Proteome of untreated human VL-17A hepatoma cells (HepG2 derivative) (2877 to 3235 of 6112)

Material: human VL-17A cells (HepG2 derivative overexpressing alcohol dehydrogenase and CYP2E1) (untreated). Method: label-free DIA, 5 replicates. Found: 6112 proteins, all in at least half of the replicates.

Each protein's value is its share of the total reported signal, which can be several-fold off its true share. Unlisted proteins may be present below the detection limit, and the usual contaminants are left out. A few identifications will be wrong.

OCIA domain-containing protein 1 (OCIAD1): 34 ppm; Actin-related protein 10 (ACTR10): 34 ppm; Transmembrane emp24 domain-containing protein 9 (TMED9): 34 ppm; Ras-related protein Rab-14 (RAB14): 34 ppm; Transcriptional coactivator YAP1 (YAP1): 34 ppm; Glutamate-rich WD repeat-containing protein 1 (GRWD1): 34 ppm; Adenylyltransferase and sulfurtransferase MOCS3 (MOCS3): 34 ppm; Inositol 1,4,5-trisphosphate-gated calcium channel ITPR3 (ITPR3): 34 ppm; Metal cation symporter ZIP14 (SLC39A14): 34 ppm; Reticulocalbin-2 (RCN2): 34 ppm; Serine/threonine-protein kinase VRK1 (VRK1): 34 ppm; YTH domain-containing family protein 3 (YTHDF3): 34 ppm; TBC1 domain family member 23 (TBC1D23): 34 ppm; WD repeat-containing protein 75 (WDR75): 34 ppm; Protein HGH1 homolog (HGH1): 34 ppm; Mitogen-activated protein kinase 4 (MAPK4): 34 ppm; Sperm-associated antigen 1 (SPAG1): 34 ppm; AT-rich interactive domain-containing protein 3B (ARID3B): 34 ppm; Twinfilin-1 (TWF1): 33 ppm; FLYWCH-type zinc finger-containing protein 1 (FLYWCH1): 33 ppm; Endoplasmic reticulum transmembrane helix translocase (ATP13A1): 33 ppm; Hydroxymethylglutaryl-CoA synthase, cytoplasmic (HMGCS1): 33 ppm; Protein capicua homolog (CIC): 33 ppm; Tetratricopeptide repeat protein 27 (TTC27): 33 ppm.
NADPH-dependent 3-demethoxyubiquinone 3-hydroxylase, mitochondrial (COQ7): 33 ppm; Nuclear pore complex protein Nup205 (NUP205): 33 ppm; Isoleucine--tRNA ligase, mitochondrial (IARS2): 33 ppm; HIRA-interacting protein 3 (HIRIP3): 33 ppm; Insulin-like growth factor-binding protein 1 (IGFBP1): 33 ppm; Small ribosomal subunit protein mS35 (MRPS35): 33 ppm; DNA fragmentation factor subunit alpha (DFFA): 33 ppm; Succinyl-CoA:3-ketoacid coenzyme A transferase 1, mitochondrial (OXCT1): 33 ppm; Terminal nucleotidyltransferase 4B (TENT4B): 33 ppm; Mediator of RNA polymerase II transcription subunit 20 (MED20): 33 ppm; CDGSH iron-sulfur domain-containing protein 1 (CISD1): 33 ppm; GPALPP motifs-containing protein 1 (GPALPP1): 33 ppm; tRNA-splicing endonuclease subunit Sen34 (TSEN34): 33 ppm; RNA-binding protein 34 (RBM34): 33 ppm; RelA-associated inhibitor (PPP1R13L): 33 ppm; Short coiled-coil protein (SCOC): 33 ppm; Cyclin-dependent kinase 5 (CDK5): 33 ppm; Caspase-3 (CASP3): 33 ppm; PHD and RING finger domain-containing protein 1 (PHRF1): 33 ppm; Endoribonuclease Dicer (DICER1): 33 ppm; NADH dehydrogenase [ubiquinone] 1 beta subcomplex subunit 7 (NDUFB7): 33 ppm; N-acetyl-D-glucosamine kinase (NAGK): 33 ppm; Gamma-adducin (ADD3): 33 ppm; STING ER exit protein (STEEP1): 33 ppm.
Guanine nucleotide-binding protein G(I)/G(S)/G(T) subunit beta-1 (GNB1): 33 ppm; Acetoacetyl-CoA synthetase (AACS): 33 ppm; Nuclear pore complex protein Nup133 (NUP133): 33 ppm; Golgi phosphoprotein 3 (GOLPH3): 33 ppm; Zinc finger RNA-binding protein (ZFR): 33 ppm; Microtubule cross-linking factor 2 (MTCL2): 33 ppm; Protein KTI12 homolog (KTI12): 33 ppm; Kynurenine formamidase (AFMID): 33 ppm; Cytochrome c oxidase subunit NDUFA4 (NDUFA4): 33 ppm; Peptidyl-prolyl cis-trans isomerase-like 3 (PPIL3): 33 ppm; Ribosomal protein S6 kinase alpha-1 (RPS6KA1): 33 ppm; Signal transducing adapter molecule 2 (STAM2): 32 ppm; CCR4-NOT transcription complex subunit 1 (CNOT1): 32 ppm; NmrA-like family domain-containing protein 1 (NMRAL1): 32 ppm; Epimerase family protein SDR39U1 (SDR39U1): 32 ppm; Cytoplasmic FMR1-interacting protein 1 (CYFIP1): 32 ppm; Putative E3 ubiquitin-protein ligase UBR7 (UBR7): 32 ppm; Ganglioside GM2 activator (GM2A): 32 ppm; Geranylgeranyl pyrophosphate synthase (GGPS1): 32 ppm; Cysteine--tRNA ligase, cytoplasmic (CARS1): 32 ppm; Ribosomal RNA-processing protein 8 (RRP8): 32 ppm; Pterin-4-alpha-carbinolamine dehydratase 2 (PCBD2): 32 ppm; Phosphatidylinositol 5-phosphate 4-kinase type-2 beta (PIP4K2B): 32 ppm; COP9 signalosome complex subunit 8 (COPS8): 32 ppm.
Small ribosomal subunit protein mS37 (CHCHD1): 32 ppm; eEF1A lysine and N-terminal methyltransferase (METTL13): 32 ppm; N(6)-adenosine-methyltransferase catalytic subunit METTL3 (METTL3): 32 ppm; E3 ubiquitin-protein ligase HECTD1 (HECTD1): 32 ppm; tRNA (guanine(37)-N(1))-methyltransferase (TRMT5): 32 ppm; Sorting nexin-27 (SNX27): 32 ppm; 26S proteasome non-ATPase regulatory subunit 14 (PSMD14): 32 ppm; COP9 signalosome complex subunit 4 (COPS4): 32 ppm; Protein flightless-1 homolog (FLII): 32 ppm; Alpha-methylacyl-CoA racemase (AMACR): 32 ppm; A-kinase anchor protein 10, mitochondrial (AKAP10): 32 ppm; YEATS domain-containing protein 2 (YEATS2): 32 ppm; MRG/MORF4L-binding protein (MRGBP): 32 ppm; Cyclin-dependent kinase 2 (CDK2): 32 ppm; Unconventional prefoldin RPB5 interactor 1 (URI1): 32 ppm; Bromodomain adjacent to zinc finger domain protein 1A (BAZ1A): 32 ppm; Cystathionine beta-synthase (CBS): 32 ppm; GH3 domain-containing protein (GHDC): 32 ppm; Transportin-3 (TNPO3): 32 ppm; BPTF-associated chromatin complex component 1 (BACC1): 32 ppm; Malignant T-cell-amplified sequence 1 (MCTS1): 32 ppm; Telomeric repeat-binding factor 2 (TERF2): 32 ppm; CXXC-type zinc finger protein 1 (CXXC1): 32 ppm; Nucleolus and neural progenitor protein (NEPRO): 32 ppm.
Replication protein A 70 kDa DNA-binding subunit (RPA1): 32 ppm; Periphilin-1 (PPHLN1): 32 ppm; Transcriptional adapter 3 (TADA3): 32 ppm; Calcineurin B homologous protein 1 (CHP1): 32 ppm; Programmed cell death protein 2-like (PDCD2L): 32 ppm; Protein pelota homolog (PELO): 32 ppm; Zinc finger CCHC domain-containing protein 9 (ZCCHC9): 32 ppm; Serine/threonine-protein kinase 10 (STK10): 32 ppm; UPF0696 protein C11orf68 (C11orf68): 32 ppm; Lipopolysaccharide-responsive and beige-like anchor protein (LRBA): 32 ppm; Pseudouridylate synthase 7 homolog (PUS7): 32 ppm; Sorting nexin-4 (SNX4): 32 ppm; Eukaryotic translation initiation factor 4 gamma 3 (EIF4G3): 32 ppm; E3 ubiquitin-protein ligase UBR5 (UBR5): 32 ppm; Nexilin (NEXN): 32 ppm; ATP synthase F(0) complex subunit f, mitochondrial (ATP5MF): 32 ppm; Mitogen-activated protein kinase 14 (MAPK14): 32 ppm; Prostaglandin reductase 3 (PTGR3): 32 ppm; 2-oxoisovalerate dehydrogenase subunit alpha, mitochondrial (BCKDHA): 32 ppm; Bromodomain-containing protein 3 (BRD3): 31 ppm; Ankyrin repeat and LEM domain-containing protein 2 (ANKLE2): 31 ppm; Bifunctional UDP-N-acetylglucosamine 2-epimerase/N-acetylmannosamine kinase (GNE): 31 ppm; Pre-mRNA-splicing factor ISY1 homolog (ISY1): 31 ppm; MORF4 family-associated protein 1 (MRFAP1): 31 ppm.
Elongin-B (ELOB): 31 ppm; COMM domain-containing protein 10 (COMMD10): 31 ppm; Dual specificity protein kinase CLK3 (CLK3): 31 ppm; Tyrosine-protein phosphatase non-receptor type 1 (PTPN1): 31 ppm; Rho guanine nucleotide exchange factor 16 (ARHGEF16): 31 ppm; Ribonucleoside-diphosphate reductase large subunit (RRM1): 31 ppm; B-cell lymphoma/leukemia 10 (BCL10): 31 ppm; D-beta-hydroxybutyrate dehydrogenase, mitochondrial (BDH1): 31 ppm; Protein disulfide-isomerase A2 (PDIA2): 31 ppm; Proteasome subunit beta type-5 (PSMB5): 31 ppm; Formin-binding protein 4 (FNBP4): 31 ppm; Pyruvate dehydrogenase phosphatase regulatory subunit, mitochondrial (PDPR): 31 ppm; Spermatid perinuclear RNA-binding protein (STRBP): 31 ppm; Aspartate--tRNA ligase, mitochondrial (DARS2): 31 ppm; Sodium-dependent multivitamin transporter (SLC5A6): 31 ppm; Nucleoporin NDC1 (NDC1): 31 ppm; Myeloid differentiation primary response protein MyD88 (MYD88): 31 ppm; Disabled homolog 2-interacting protein (DAB2IP): 31 ppm; Poly(A)-specific ribonuclease PARN (PARN): 31 ppm; Ras-related protein Rab-9A (RAB9A): 31 ppm; Dyslexia-associated protein KIAA0319-like protein (KIAA0319L): 31 ppm; Transmembrane protein 214 (TMEM214): 31 ppm; Beta-catenin-interacting protein 1 (CTNNBIP1): 31 ppm; Band 4.1-like protein 1 (EPB41L1): 31 ppm.
U3 small nucleolar RNA-associated protein 6 homolog (UTP6): 31 ppm; Leydig cell tumor 10 kDa protein homolog (C19orf53): 31 ppm; Dehydrogenase/reductase SDR family member 1 (DHRS1): 31 ppm; CDKN2A-interacting protein (CDKN2AIP): 31 ppm; Zinc-alpha-2-glycoprotein (AZGP1): 31 ppm; Zinc finger protein 114 (ZNF114): 31 ppm; Mitochondrial import receptor subunit TOM7 homolog (TOMM7): 31 ppm; RNA-binding protein 7 (RBM7): 31 ppm; Sodium/hydrogen exchanger 8 (SLC9A8): 31 ppm; AT-rich interactive domain-containing protein 1B (ARID1B): 31 ppm; Transcription factor E2F4 (E2F4): 31 ppm; ATP-binding cassette sub-family B member 10, mitochondrial (ABCB10): 31 ppm; Sharpin (SHARPIN): 31 ppm; Nuclear pore complex protein Nup107 (NUP107): 31 ppm; Abscission/NoCut checkpoint regulator (ZFYVE19): 31 ppm; CD151 antigen (CD151): 31 ppm; Lysine-specific demethylase 5C (KDM5C): 31 ppm; Ferroptosis suppressor protein 1 (AIFM2): 31 ppm; Aryl hydrocarbon receptor (AHR): 31 ppm; Endoplasmic reticulum-Golgi intermediate compartment protein 1 (ERGIC1): 31 ppm; Formin-like protein 2 (FMNL2): 31 ppm; Disco-interacting protein 2 homolog B (DIP2B): 31 ppm; Cdc42-interacting protein 4 (TRIP10): 31 ppm; Proteasome assembly chaperone 1 (PSMG1): 31 ppm.
Dedicator of cytokinesis protein 7 (DOCK7): 31 ppm; Rab GTPase-binding effector protein 2 (RABEP2): 31 ppm; Growth factor receptor-bound protein 7 (GRB7): 31 ppm; Death domain-associated protein 6 (DAXX): 31 ppm; F-BAR and double SH3 domains protein 2 (FCHSD2): 31 ppm; Origin recognition complex subunit 2 (ORC2): 31 ppm; Chromobox protein homolog 5 (CBX5): 31 ppm; Sideroflexin-2 (SFXN2): 31 ppm; Receptor-type tyrosine-protein phosphatase F (PTPRF): 30 ppm; Syntaxin-8 (STX8): 30 ppm; Coiled-coil and C2 domain-containing protein 1A (CC2D1A): 30 ppm; Ubiquitin-like protein 5 (UBL5): 30 ppm; Serine/threonine-protein kinase 4 (STK4): 30 ppm; Dynein light chain 1, cytoplasmic (DYNLL1): 30 ppm; Coiled-coil domain-containing protein 71 (CCDC71): 30 ppm; Ankyrin repeat domain-containing protein SOWAHC (SOWAHC): 30 ppm; Transmembrane channel-like protein 6 (TMC6): 30 ppm, seen in 4 of 5; Serine/threonine-protein phosphatase 2A 65 kDa regulatory subunit A beta isoform (PPP2R1B): 30 ppm; Coiled-coil domain-containing protein 25 (CCDC25): 30 ppm; Tumor protein D52 (TPD52): 30 ppm; Smad nuclear-interacting protein 1 (SNIP1): 30 ppm; DNA-directed RNA polymerase I subunit RPA34 (POLR1G): 30 ppm; General transcription factor IIE subunit 1 (GTF2E1): 30 ppm; Phosphatidylinositol 3-kinase regulatory subunit alpha (PIK3R1): 30 ppm.
Ubiquitin carboxyl-terminal hydrolase isozyme L5 (UCHL5): 30 ppm; 2-(3-amino-3-carboxypropyl)histidine synthase subunit 2 (DPH2): 30 ppm; Syntaxin-16 (STX16): 30 ppm; Squalene synthase (FDFT1): 30 ppm; Endophilin-B2 (SH3GLB2): 30 ppm; Golgin subfamily A member 5 (GOLGA5): 30 ppm; Ankycorbin (RAI14): 30 ppm; WD repeat-containing protein 74 (WDR74): 30 ppm; Tumor susceptibility gene 101 protein (TSG101): 30 ppm; Cysteine-rich PDZ-binding protein (CRIPT): 30 ppm; RNA-binding protein 26 (RBM26): 30 ppm; tRNA (guanine(27)-N(2))-dimethyltransferase (TRMT1L): 30 ppm; Unconventional myosin-Va (MYO5A): 30 ppm; Electrogenic aspartate/glutamate antiporter SLC25A12, mitochondrial (SLC25A12): 30 ppm; Plakophilin-2 (PKP2): 30 ppm; Acyl-CoA (8-3)-desaturase (FADS1): 30 ppm; Peptide-N(4)-(N-acetyl-beta-glucosaminyl)asparagine amidase (NGLY1): 30 ppm; DNA-directed RNA polymerase III subunit RPC1 (POLR3A): 30 ppm; Ubiquitin thioesterase OTUB1 (OTUB1): 30 ppm; Polypeptide N-acetylgalactosaminyltransferase 2 (GALNT2): 30 ppm; Ribonuclease P protein subunit p25-like protein (RPP25L): 30 ppm; Cyclic AMP-responsive element-binding protein 1 (CREB1): 30 ppm; Lethal(2) giant larvae protein homolog 1 (LLGL1): 30 ppm; Occludin (OCLN): 30 ppm.
Importin subunit alpha-5 (KPNA1): 30 ppm; Protein Hook homolog 3 (HOOK3): 30 ppm; NF-kappa-B inhibitor-interacting Ras-like protein 2 (NKIRAS2): 30 ppm; Coatomer subunit beta (COPB1): 30 ppm; Chromodomain-helicase-DNA-binding protein 6 (CHD6): 30 ppm; Arginyl-tRNA--protein transferase 1 (ATE1): 30 ppm; Dihydroorotate dehydrogenase (quinone), mitochondrial (DHODH): 30 ppm; tRNA-dihydrouridine(47) synthase [NAD(P)(+)]-like (DUS3L): 30 ppm; Protein kinase C zeta type (PRKCZ): 30 ppm; Putative DENN domain-containing protein 10 B (DENND10P1/DENND10): 30 ppm; ER membrane protein complex subunit 2 (EMC2): 30 ppm; Nuclear nucleic acid-binding protein C1D (C1D): 30 ppm; DnaJ homolog subfamily B member 6 (DNAJB6): 30 ppm; Probable ATP-dependent RNA helicase DDX10 (DDX10): 30 ppm; Coiled-coil domain-containing protein 174 (CCDC174): 29 ppm; Glutathione peroxidase 1 (GPX1): 29 ppm; Lysine-specific demethylase 2A (KDM2A): 29 ppm; Polyribonucleotide 5'-hydroxyl-kinase Clp1 (CLP1): 29 ppm; Peroxiredoxin-like 2A (PRXL2A): 29 ppm; Kinesin-like protein KIF20A (KIF20A): 29 ppm; Periplakin (PPL): 29 ppm; Mothers against decapentaplegic homolog 4 (SMAD4): 29 ppm; Vesicle transport through interaction with t-SNAREs homolog 1A (VTI1A): 29 ppm; UPF0449 protein C19orf25 (C19orf25): 29 ppm.
Periodic tryptophan protein 2 homolog (PWP2): 29 ppm; N-lysine methyltransferase SMYD2 (SMYD2): 29 ppm; Ras-related GTP-binding protein B (RRAGB/RRAGA): 29 ppm; tRNA endonuclease ANKZF1 (ANKZF1): 29 ppm; SURP and G-patch domain-containing protein 2 (SUGP2): 29 ppm; ATP-dependent DNA helicase Q1 (RECQL): 29 ppm; Cullin-1 (CUL1): 29 ppm; Envoplakin (EVPL): 29 ppm; Exocyst complex component 8 (EXOC8): 29 ppm; Serine protease hepsin (HPN): 29 ppm; Methylthioribulose-1-phosphate dehydratase (APIP): 29 ppm; Protein mono-ADP-ribosyltransferase PARP4 (PARP4): 29 ppm; Angiotensinogen (AGT): 29 ppm; C4b-binding protein alpha chain (C4BPA): 29 ppm; Inner nuclear membrane protein Man1 (LEMD3): 29 ppm; Selenide, water dikinase 1 (SEPHS1): 29 ppm; Dehydrogenase/reductase SDR family member 7B (DHRS7B): 29 ppm; Alpha-ketoglutarate-dependent dioxygenase alkB homolog 7, mitochondrial (ALKBH7): 29 ppm; SH3 and PX domain-containing protein 2B (SH3PXD2B): 29 ppm; Mitogen-activated protein kinase 8 (MAPK8): 29 ppm; Soluble lamin-associated protein of 75 kDa (FAM169A): 29 ppm; CCAAT/enhancer-binding protein zeta (CEBPZ): 29 ppm; Ribosome assembly protein METTL17, mitochondrial (METTL17): 29 ppm; Peptidyl-prolyl cis-trans isomerase C (PPIC): 29 ppm.
Acyl-protein thioesterase 1 (LYPLA1): 29 ppm; Glycerate kinase (GLYCTK): 29 ppm; Galectin-2 (LGALS2): 29 ppm; Type 1 phosphatidylinositol 4,5-bisphosphate 4-phosphatase (PIP4P1): 29 ppm; Cell death regulator Aven (AVEN): 29 ppm; Zinc finger protein 106 (ZNF106): 29 ppm; Serine/threonine-protein kinase 35 (STK35): 29 ppm; Zinc finger protein 512 (ZNF512): 29 ppm; Translation initiation factor eIF2B subunit beta (EIF2B2): 29 ppm; SH3 domain-binding glutamic acid-rich-like protein 2 (SH3BGRL2): 29 ppm; Interferon regulatory factor 2-binding protein 2 (IRF2BP2): 29 ppm; Anoctamin-6 (ANO6): 29 ppm; Sphingosine-1-phosphate phosphatase 1 (SGPP1): 29 ppm; NAD-dependent protein deacylase sirtuin-5, mitochondrial (SIRT5): 29 ppm; Nucleoside diphosphate kinase B (NME2): 29 ppm; PWWP domain-containing protein 2A (PWWP2A): 29 ppm; ATP-dependent RNA helicase homolog DQX1 (DQX1): 29 ppm; Actin-binding protein WASF1 (WASF1): 29 ppm; Target of Myb1 membrane trafficking protein (TOM1): 29 ppm; Beta-adrenergic receptor kinase 1 (GRK2): 29 ppm; Rho GTPase-activating protein 27 (ARHGAP27): 29 ppm; Transmembrane protein 201 (TMEM201): 28 ppm; G patch domain-containing protein 4 (GPATCH4): 28 ppm; E3 ubiquitin-protein ligase TRIM56 (TRIM56): 28 ppm.
Splicing factor ESS-2 homolog (ESS2): 28 ppm; Nucleus accumbens-associated protein 1 (NACC1): 28 ppm; Ligand-dependent nuclear receptor-interacting factor 1 (LRIF1): 28 ppm; Melanoma-associated antigen D1 (MAGED1): 28 ppm; TNF receptor-associated factor 2 (TRAF2): 28 ppm; Ubiquitin-like modifier-activating enzyme ATG7 (ATG7): 28 ppm; Lymphoid-specific helicase (HELLS): 28 ppm; N-alpha-acetyltransferase 50 (NAA50): 28 ppm; Protein WWC3 (WWC3): 28 ppm; Phosphatidylcholine transfer protein (PCTP): 28 ppm; AF4/FMR2 family member 4 (AFF4): 28 ppm; ADP-ribosylation factor-like protein 2 (ARL2): 28 ppm; Putative protein-lysine deacylase ABHD14B (ABHD14B): 28 ppm; Uncharacterized protein MISP3 (MISP3): 28 ppm; E3 ubiquitin-protein ligase RNF138 (RNF138): 28 ppm; Ras-related protein Rab-23 (RAB23): 28 ppm; Eukaryotic translation initiation factor 2D (EIF2D): 28 ppm; WD repeat-containing protein 89 (WDR89): 28 ppm; Microtubule cross-linking factor 1 (MTCL1): 28 ppm; FYVE, RhoGEF and PH domain-containing protein 3 (FGD3): 28 ppm; Serine/threonine-protein kinase SIK3 (SIK3): 28 ppm; Syntenin-2 (SDCBP2): 28 ppm; Transforming acidic coiled-coil-containing protein 3 (TACC3): 28 ppm; Zinc finger protein ubi-d4 (DPF2): 28 ppm.
DDB1- and CUL4-associated factor 16 (DCAF16): 28 ppm; Tripartite motif-containing protein 26 (TRIM26): 28 ppm; Nuclear envelope pore membrane protein POM 121 (POM121): 28 ppm; Endothelin-converting enzyme 1 (ECE1): 28 ppm; Sterile alpha motif domain-containing protein 1 (SAMD1): 28 ppm; Ribosome-releasing factor 2, mitochondrial (GFM2): 28 ppm; Mitochondrial ornithine transporter 1 (SLC25A15): 28 ppm; Collagen alpha-1(XVIII) chain (COL18A1): 28 ppm; NGFI-A-binding protein 2 (NAB2): 28 ppm; Guanine nucleotide exchange factor VAV2 (VAV2): 28 ppm; Threonine synthase-like 1 (THNSL1): 28 ppm; Phospholipase D1 (PLD1): 28 ppm; Metaxin-1 (MTX1): 28 ppm; Kinesin-like protein KIF1C (KIF1C): 28 ppm; Small ribosomal subunit protein uS12m (MRPS12): 28 ppm; Stromal cell-derived factor 2-like protein 1 (SDF2L1): 28 ppm; Activity-dependent neuroprotector homeobox protein (ADNP): 28 ppm; Replication factor C subunit 2 (RFC2): 28 ppm; Mediator of RNA polymerase II transcription subunit 15 (MED15): 28 ppm; Butyrophilin subfamily 2 member A1 (BTN2A1): 28 ppm; CLIP-associating protein 1 (CLASP1): 28 ppm; Catechol O-methyltransferase domain-containing protein 1 (COMTD1): 28 ppm; Large ribosomal subunit protein mL40 (MRPL40): 28 ppm; Proton-coupled zinc antiporter SLC30A9, mitochondrial (SLC30A9): 28 ppm.
Histone-lysine N-methyltransferase EHMT1 (EHMT1): 28 ppm; PDZ domain-containing protein 11 (PDZD11): 28 ppm; Small ribosomal subunit protein uS2m (MRPS2): 27 ppm; COP9 signalosome complex subunit 2 (COPS2): 27 ppm; Protein mago nashi homolog (MAGOH/MAGOHB): 27 ppm; Disintegrin and metalloproteinase domain-containing protein 10 (ADAM10): 27 ppm; Sulfhydryl oxidase 2 (QSOX2): 27 ppm; Coiled-coil domain-containing protein 12 (CCDC12): 27 ppm; Golgin subfamily A member 3 (GOLGA3): 27 ppm; Helicase-like transcription factor (HLTF): 27 ppm; THO complex subunit 2 (THOC2): 27 ppm; Myotrophin (MTPN): 27 ppm; Isobutyryl-CoA dehydrogenase, mitochondrial (ACAD8): 27 ppm; Protein O-GlcNAcase (OGA): 27 ppm; Phosphorylated adapter RNA export protein (PHAX): 27 ppm; IgG receptor FcRn large subunit p51 (FCGRT): 27 ppm; WD repeat-containing protein 81 (WDR81): 27 ppm; Deaminated glutathione amidase (NIT1): 27 ppm; Serine/threonine-protein kinase WNK2 (WNK2): 27 ppm; Exocyst complex component 3 (EXOC3): 27 ppm; Spindlin-1 (SPIN1): 27 ppm; Large subunit GTPase 1 homolog (LSG1): 27 ppm; Phospholysine phosphohistidine inorganic pyrophosphate phosphatase (LHPP): 27 ppm.